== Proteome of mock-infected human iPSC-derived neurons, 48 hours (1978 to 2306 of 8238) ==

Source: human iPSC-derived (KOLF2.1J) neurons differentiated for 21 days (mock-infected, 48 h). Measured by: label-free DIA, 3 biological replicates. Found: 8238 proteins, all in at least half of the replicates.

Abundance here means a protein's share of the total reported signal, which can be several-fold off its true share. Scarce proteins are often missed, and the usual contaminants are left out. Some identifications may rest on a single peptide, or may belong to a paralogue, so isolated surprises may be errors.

1978. OPA3 [Q9H6K4] | 51 ppm
1979. MRPL47 [Q9HD33] | 51 ppm
1980. UBLCP1 [Q8WVY7] | 51 ppm
1981. ADK [P55263] | 51 ppm
1982. FXR2 [P51116] | 51 ppm
1983. SLC7A1 [P30825] | 51 ppm
1984. FNTA [P49354] | 51 ppm
1985. MECP2 [P51608] | 51 ppm
1986. CACNB3 [P54284] | 51 ppm
1987. NUP93 [Q8N1F7] | 51 ppm
1988. MRPL22 [Q9NWU5] | 51 ppm
1989. CAMKK2 [Q96RR4] | 51 ppm
1990. TCOF1 [Q13428] | 51 ppm
1991. TRAPPC1 [Q9Y5R8] | 51 ppm
1992. IGF2R [P11717] | 51 ppm
1993. SGTA [O43765] | 51 ppm
1994. RELCH [Q9P260] | 51 ppm
1995. CYGB [Q8WWM9] | 50 ppm
1996. CEP41 [Q9BYV8] | 50 ppm
1997. SRR [Q9GZT4] | 50 ppm
1998. NRDC [O43847] | 50 ppm
1999. CHD2 [O14647] | 50 ppm
2000. AGPAT4 [Q9NRZ5] | 50 ppm
2001. MRPS28 [Q9Y2Q9] | 50 ppm
2002. MRPS5 [P82675] | 50 ppm
2003. SCN3B [Q9NY72] | 50 ppm
2004. SNX27 [Q96L92] | 50 ppm
2005. VPS4B [O75351] | 50 ppm
2006. RALGAPB [Q86X10] | 50 ppm
2007. PEX11B [O96011] | 50 ppm
2008. TTC5 [Q8N0Z6] | 50 ppm
2009. MSH2 [P43246] | 50 ppm
2010. TRIM46 [Q7Z4K8] | 50 ppm
2011. PPP1R21 [Q6ZMI0] | 50 ppm
2012. SULT4A1 [Q9BR01] | 50 ppm
2013. EI24 [O14681] | 50 ppm
2014. CNPY3 [Q9BT09] | 50 ppm
2015. GMDS [O60547] | 50 ppm
2016. ITSN1 [Q15811] | 50 ppm
2017. CEPT1 [Q9Y6K0] | 50 ppm
2018. PRPF40A [O75400] | 50 ppm
2019. PTMS [P20962] | 50 ppm
2020. TBCC [Q15814] | 50 ppm
2021. MSI1 [O43347] | 50 ppm
2022. UCHL5 [Q9Y5K5] | 50 ppm
2023. PANX1 [Q96RD7] | 50 ppm
2024. SNX18 [Q96RF0] | 50 ppm
2025. LARS2 [Q15031] | 50 ppm
2026. PLXNA2 [O75051] | 50 ppm
2027. BCS1L [Q9Y276] | 49 ppm
2028. WDR18 [Q9BV38] | 49 ppm
2029. MRPL39 [Q9NYK5] | 49 ppm
2030. ABI1 [Q8IZP0] | 49 ppm
2031. KIFAP3/UFL1 [Q92845] | 49 ppm
2032. MRPL11 [Q9Y3B7] | 49 ppm
2033. PUDP [Q08623] | 49 ppm
2034. SEMA4C [Q9C0C4] | 49 ppm
2035. DCLK2 [Q8N568] | 49 ppm
2036. PDP1 [Q9P0J1] | 49 ppm
2037. EDC3 [Q96F86] | 49 ppm
2038. YTHDF1/YTHDF3 [Q9BYJ9] | 49 ppm
2039. SLC1A2 [P43004] | 49 ppm
2040. RBM3 [P98179] | 49 ppm
2041. RBM12 [Q9NTZ6] | 49 ppm
2042. EHD4/EHD3 [Q9H223] | 49 ppm
2043. DDI2 [Q5TDH0] | 49 ppm
2044. CNOT1 [A5YKK6] | 49 ppm
2045. ACAA1 [P09110] | 49 ppm
2046. NPC2 [P61916] | 49 ppm
2047. ANKMY2 [Q8IV38] | 49 ppm
2048. VANGL2 [Q9ULK5] | 49 ppm
2049. PPP3CC [P48454] | 49 ppm
2050. MTMR2 [Q13614] | 49 ppm
2051. SLC22A17 [Q8WUG5] | 49 ppm
2052. CIAPIN1 [Q6FI81] | 49 ppm
2053. ACADVL [P49748] | 49 ppm
2054. NDUFB5 [O43674] | 49 ppm
2055. GRK5 [P34947] | 49 ppm
2056. PTPN9 [P43378] | 49 ppm
2057. DOCK7 [Q96N67] | 49 ppm
2058. DUT [P33316] | 49 ppm
2059. NUDCD1 [Q96RS6] | 48 ppm
2060. PRNP [P04156] | 48 ppm
2061. NOLC1 [Q14978] | 48 ppm
2062. CPD [O75976] | 48 ppm
2063. RUFY2 [Q8WXA3] | 48 ppm
2064. ARHGAP21 [Q5T5U3] | 48 ppm
2065. AASS [Q9UDR5] | 48 ppm
2066. KIF5A [Q12840] | 48 ppm
2067. DGUOK [Q16854] | 48 ppm
2068. SLC30A9 [Q6PML9] | 48 ppm
2069. MARCHF5 [Q9NX47] | 48 ppm
2070. DCAKD [Q8WVC6] | 48 ppm
2071. SLC29A1 [Q99808] | 48 ppm
2072. ARMC6 [Q6NXE6] | 48 ppm
2073. FBXO41 [Q8TF61] | 48 ppm
2074. DARS2 [Q6PI48] | 48 ppm
2075. DIAPH1 [O60610] | 48 ppm
2076. TCEA1/TCEA2 [P23193] | 48 ppm
2077. SPIN1 [Q9Y657] | 48 ppm
2078. FHL1 [Q13642] | 48 ppm
2079. IER3IP1 [Q9Y5U9] | 48 ppm
2080. SF3B6 [Q9Y3B4] | 48 ppm
2081. AAGAB [Q6PD74] | 48 ppm
2082. LRSAM1 [Q6UWE0] | 48 ppm
2083. PHF5A [Q7RTV0] | 48 ppm
2084. DICER1 [Q9UPY3] | 48 ppm
2085. MOB1B/MOB1A [Q7L9L4] | 48 ppm
2086. TXNDC9 [O14530] | 48 ppm
2087. TM9SF3 [Q9HD45] | 48 ppm
2088. PHPT1 [Q9NRX4] | 48 ppm
2089. SPAST [Q9UBP0] | 48 ppm
2090. TTBK1 [Q5TCY1] | 47 ppm
2091. ASIC1 [P78348] | 47 ppm
2092. IGLON5 [A6NGN9] | 47 ppm
2093. LSM2 [Q9Y333] | 47 ppm
2094. THSD7A [Q9UPZ6] | 47 ppm
2095. NAT14 [Q8WUY8] | 47 ppm
2096. TMCO1 [Q9UM00] | 47 ppm
2097. MAPK10 [P53779] | 47 ppm
2098. IMPDH1 [P20839] | 47 ppm
2099. WIPI2 [Q9Y4P8] | 47 ppm
2100. GMPPB [Q9Y5P6] | 47 ppm
2101. HECW1 [Q76N89] | 47 ppm
2102. NME3 [Q13232] | 47 ppm
2103. CAMK1D [Q8IU85] | 47 ppm
2104. FLNA [P21333] | 47 ppm
2105. VPS51 [Q9UID3] | 47 ppm
2106. FLAD1 [Q8NFF5] | 47 ppm
2107. MRPL55 [Q7Z7F7] | 47 ppm
2108. GOLT1B [Q9Y3E0] | 47 ppm
2109. SYT5 [O00445] | 47 ppm
2110. PRKAA1 [Q13131] | 47 ppm
2111. IDH3B [O43837] | 47 ppm
2112. ARMC10 [Q8N2F6] | 47 ppm
2113. SELENOH [Q8IZQ5] | 47 ppm
2114. CARS2 [Q9HA77] | 47 ppm
2115. CLCN3 [P51790] | 47 ppm
2116. STK3/STK4 [Q13188] | 47 ppm
2117. UROD [P06132] | 47 ppm
2118. SKP1 [P63208] | 47 ppm
2119. PNN [Q9H307] | 47 ppm
2120. CPOX [P36551] | 47 ppm
2121. ACAD9 [Q9H845] | 47 ppm
2122. EIF4G3 [O43432] | 47 ppm
2123. SMAP2 [Q8WU79] | 46 ppm
2124. RUSF1 [Q96GQ5] | 46 ppm
2125. GGA1 [Q9UJY5] | 46 ppm
2126. MT-ND2 [P03891] | 46 ppm
2127. METAP1 [P53582] | 46 ppm
2128. PIGK [Q92643] | 46 ppm
2129. ARMCX1 [Q9P291] | 46 ppm
2130. SMARCB1 [Q12824] | 46 ppm
2131. VPS16 [Q9H269] | 46 ppm
2132. KCNQ2 [O43526] | 46 ppm
2133. TMEM205 [Q6UW68] | 46 ppm
2134. SAMHD1 [Q9Y3Z3] | 46 ppm
2135. CLPP [Q16740] | 46 ppm
2136. CDH4 [P55283] | 46 ppm
2137. MB21D2 [Q8IYB1] | 46 ppm
2138. ARSA [P15289] | 46 ppm
2139. ADPRS [Q9NX46] | 46 ppm
2140. TANC2 [Q9HCD6] | 46 ppm
2141. SEC62 [Q99442] | 46 ppm
2142. NUMA1 [Q14980] | 46 ppm
2143. IQSEC1 [Q6DN90] | 46 ppm
2144. GGPS1 [O95749] | 46 ppm
2145. DAP3 [P51398] | 46 ppm
2146. NAA50 [Q9GZZ1] | 46 ppm
2147. CRYZ [Q08257] | 46 ppm
2148. GSTZ1 [O43708] | 46 ppm
2149. ATP13A1 [Q9HD20] | 46 ppm
2150. HDHD5 [Q9BXW7] | 46 ppm
2151. LGALSL [Q3ZCW2] | 45 ppm
2152. VWA5A [O00534] | 45 ppm
2153. TCERG1 [O14776] | 45 ppm
2154. DDX42 [Q86XP3] | 45 ppm
2155. SEZ6L2 [Q6UXD5] | 45 ppm
2156. MRPL3 [P09001] | 45 ppm
2157. PREB [Q9HCU5] | 45 ppm
2158. GMPR2 [Q9P2T1] | 45 ppm
2159. PITRM1 [Q5JRX3] | 45 ppm
2160. GCDH [Q92947] | 45 ppm
2161. MRPL41 [Q8IXM3] | 45 ppm
2162. PTBP1 [P26599] | 45 ppm
2163. GABARAPL1 [Q9H0R8] | 45 ppm
2164. GAR1 [Q9NY12] | 45 ppm
2165. AGTPBP1 [Q9UPW5] | 45 ppm
2166. HCFC1 [P51610] | 45 ppm
2167. MTMR9 [Q96QG7] | 45 ppm
2168. FIBP [O43427] | 45 ppm
2169. ANP32E [Q9BTT0] | 45 ppm
2170. ELOVL5 [Q9NYP7] | 45 ppm
2171. PRKAG2/PRKAG1 [Q9UGJ0] | 45 ppm
2172. AGAP1 [Q9UPQ3] | 45 ppm
2173. TUBG1 [P23258] | 45 ppm
2174. SCAMP3 [O14828] | 45 ppm
2175. SURF1 [Q15526] | 45 ppm
2176. TPM1 [P09493] | 45 ppm
2177. PTP4A1 [Q93096] | 45 ppm
2178. MRPL16 [Q9NX20] | 45 ppm
2179. ATP8A2 [Q9NTI2] | 45 ppm
2180. TMED4 [Q7Z7H5] | 45 ppm
2181. CLUH [O75153] | 45 ppm
2182. NTPCR [Q9BSD7] | 45 ppm
2183. LRRFIP1 [Q32MZ4] | 45 ppm
2184. AK2 [P54819] | 45 ppm
2185. SYN2 [Q92777] | 45 ppm
2186. SKIC8 [Q9GZS3] | 45 ppm
2187. USP11 [P51784] | 44 ppm
2188. CAMK2A [Q9UQM7] | 44 ppm
2189. CHMP3 [Q9Y3E7] | 44 ppm
2190. NASP [P49321] | 44 ppm
2191. REM2 [Q8IYK8] | 44 ppm
2192. ASAP1 [Q9ULH1] | 44 ppm
2193. OCRL [Q01968] | 44 ppm
2194. MAPK12 [P53778] | 44 ppm
2195. C2CD5 [Q86YS7] | 44 ppm
2196. ADRM1 [Q16186] | 44 ppm
2197. PITPNM1 [O00562] | 44 ppm
2198. UNC13A [Q9UPW8] | 44 ppm
2199. PTPRF [P10586] | 44 ppm
2200. SUMO1/SUMO1P1 [P63165] | 44 ppm
2201. NDUFB7 [P17568] | 44 ppm
2202. PGAM2 [P15259] | 44 ppm
2203. PNPT1 [Q8TCS8] | 44 ppm
2204. MCAM [P43121] | 44 ppm
2205. FYTTD1 [Q96QD9] | 44 ppm
2206. CAMSAP2 [Q08AD1] | 44 ppm
2207. EMC7 [Q9NPA0] | 44 ppm
2208. GPC1 [P35052] | 44 ppm
2209. UBE4B [O95155] | 44 ppm
2210. SMAD3/SMAD2 [P84022] | 44 ppm
2211. STAU2 [Q9NUL3] | 44 ppm
2212. ERI3 [O43414] | 44 ppm
2213. CD81 [P60033] | 44 ppm
2214. CHMP6 [Q96FZ7] | 44 ppm
2215. EFNB3 [Q15768] | 44 ppm
2216. HID1 [Q8IV36] | 44 ppm
2217. CACNA2D2 [Q9NY47] | 44 ppm
2218. EPHB3 [P54753] | 44 ppm
2219. LAMTOR3 [Q9UHA4] | 44 ppm
2220. AUH [Q13825] | 44 ppm
2221. CAPN5 [O15484] | 44 ppm
2222. PELP1 [Q8IZL8] | 44 ppm
2223. PTPN23 [Q9H3S7] | 44 ppm
2224. ATXN7L3B [Q96GX2] | 44 ppm
2225. BCL7B/BCL7C/BCL7A [Q9BQE9] | 44 ppm
2226. TBCE [Q15813] | 44 ppm
2227. KIAA0513 [O60268] | 44 ppm
2228. USP22 [Q9UPT9] | 44 ppm
2229. SLK [Q9H2G2] | 43 ppm
2230. EMC3 [Q9P0I2] | 43 ppm
2231. TRIM71 [Q2Q1W2] | 43 ppm
2232. ME3 [Q16798] | 43 ppm
2233. USP15 [Q9Y4E8] | 43 ppm
2234. MRPS18B [Q9Y676] | 43 ppm
2235. COX6B1 [P14854] | 43 ppm
2236. SEMA3C [Q99985] | 43 ppm
2237. ACBD3 [Q9H3P7] | 43 ppm
2238. TMX3 [Q96JJ7] | 43 ppm
2239. KDM1A [O60341] | 43 ppm
2240. TMEFF2 [Q9UIK5] | 43 ppm
2241. NDUFA5 [Q16718] | 43 ppm
2242. SCN4A/SCN1A/SCN8A/… [P35499] | 43 ppm
2243. MANF [P55145] | 43 ppm
2244. POLR2C [P19387] | 43 ppm
2245. CAMSAP1 [Q5T5Y3] | 43 ppm
2246. NARS2 [Q96I59] | 43 ppm
2247. DAB2IP [Q5VWQ8] | 43 ppm
2248. CTIF [O43310] | 43 ppm
2249. WASHC5 [Q12768] | 43 ppm
2250. MRPS10 [P82664] | 43 ppm
2251. PRKAB1 [Q9Y478] | 43 ppm
2252. NSUN2 [Q08J23] | 43 ppm
2253. ARMC1 [Q9NVT9] | 42 ppm
2254. EDF1 [O60869] | 42 ppm
2255. TEX10 [Q9NXF1] | 42 ppm
2256. MAST1 [Q9Y2H9] | 42 ppm
2257. SCYL2 [Q6P3W7] | 42 ppm
2258. HINT2 [Q9BX68] | 42 ppm
2259. PPP6R3 [Q5H9R7] | 42 ppm
2260. PRPF31 [Q8WWY3] | 42 ppm
2261. PDE2A [O00408] | 42 ppm
2262. WDR48 [Q8TAF3] | 42 ppm
2263. TLE3/TLE2/TLE1/… [Q04726] | 42 ppm
2264. MVB12B [Q9H7P6] | 42 ppm
2265. NDUFC2 [O95298] | 42 ppm
2266. PSD2 [Q9BQI7] | 42 ppm
2267. UBXN1 [Q04323] | 42 ppm
2268. CZIB [Q9NWV4] | 42 ppm
2269. IK [Q13123] | 42 ppm
2270. MRPL13 [Q9BYD1] | 42 ppm
2271. TRIQK [Q629K1] | 42 ppm
2272. SNRNP40 [Q96DI7] | 42 ppm
2273. SMC3 [Q9UQE7] | 42 ppm
2274. DST [Q03001] | 42 ppm
2275. ABCF1 [Q8NE71] | 42 ppm
2276. FERMT2/FERMT1 [Q96AC1] | 42 ppm
2277. MTAP [Q13126] | 42 ppm
2278. SRPRB [Q9Y5M8] | 42 ppm
2279. ADGRG2 [Q8IZP9] | 42 ppm
2280. ANXA7 [P20073] | 42 ppm
2281. EXOG [Q9Y2C4] | 42 ppm
2282. PTCD3 [Q96EY7] | 42 ppm
2283. TMEM163 [Q8TC26] | 42 ppm
2284. CLPB [Q9H078] | 42 ppm
2285. RRAGA/RRAGB [Q7L523] | 42 ppm
2286. NDUFV2 [P19404] | 42 ppm
2287. CBX3 [Q13185] | 42 ppm
2288. RAP2B [P61225] | 42 ppm
2289. NAPG [Q99747] | 42 ppm
2290. SEC13 [P55735] | 41 ppm
2291. NCBP2 [P52298] | 41 ppm
2292. CMIP [Q8IY22] | 41 ppm
2293. CHN1 [P15882] | 41 ppm
2294. SACS [Q9NZJ4] | 41 ppm
2295. LSM14A [Q8ND56] | 41 ppm
2296. GTF2F1 [P35269] | 41 ppm
2297. UFC1 [Q9Y3C8] | 41 ppm
2298. MRPS7 [Q9Y2R9] | 41 ppm
2299. GTF2F2 [P13984] | 41 ppm
2300. TRIM36 [Q9NQ86] | 41 ppm
2301. FRK [P42685] | 41 ppm
2302. TRNT1 [Q96Q11] | 41 ppm
2303. PCK2 [Q16822] | 41 ppm
2304. COX20 [Q5RI15] | 41 ppm
2305. RP2 [O75695] | 41 ppm
2306. SEC24B [O95487] | 41 ppm